**Zfp358 (Zinc finger protein 358), Mus musculus [E9Q8M1]**

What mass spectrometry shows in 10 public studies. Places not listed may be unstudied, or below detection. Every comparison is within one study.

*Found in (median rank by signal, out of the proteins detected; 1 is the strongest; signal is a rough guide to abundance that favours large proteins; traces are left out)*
  neural progenitor cells: no. 2000 of 6300 (1 study)
  primary neurons: no. 3600 of 9200 (1 study)
  kidney: no. 4400 of 6800 (1 study)
  cortical neurons: no. 5000 of 8600 (1 study)
  somites: no. 4800 of 7500 (1 study)
  posterior presomitic mesoderm: no. 4800 of 7400 (1 study)
  anterior presomitic mesoderm: no. 5300 of 7500 (1 study)

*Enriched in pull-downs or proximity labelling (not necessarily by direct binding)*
  Biotin-pd7SK pull-down vs scrambled Biotin-scr control — streptavidin pull-downs with biotinylated RNA oligonucleotides from lysate of mouse NSC-34 cells — quantified only in 7SK pull-down (n=3)

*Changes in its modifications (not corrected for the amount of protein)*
  S24 phosphorylation (E9Q8M1): ruxolitinib and EPO vs EPO alone, wild-type JAK2 — mouse Ba/F3 pro-B cells expressing JAK2 — 1.8× higher (n=4)
  S528 phosphorylation (E9Q8M1): quizartinib (24 h) vs untreated — mouse Ba/F3 cells expressing FLT3-ITD with the insertion in the juxtamembrane domain — 2.9× higher (n=4)
  S546 phosphorylation (E9Q8M1): chronic insulin vs untreated, both insulin-stimulated — mouse 3T3-L1 adipocytes differentiated in culture — 3.6× lower (n=4)
  S556 phosphorylation (E9Q8M1): chronic insulin vs untreated, both insulin-stimulated — mouse 3T3-L1 adipocytes differentiated in culture — 3.1× lower (n=4)
  S556 phosphorylation (E9Q8M1): low dose SKF vs vehicle — striatum of mice — quantified only in vehicle (n=4)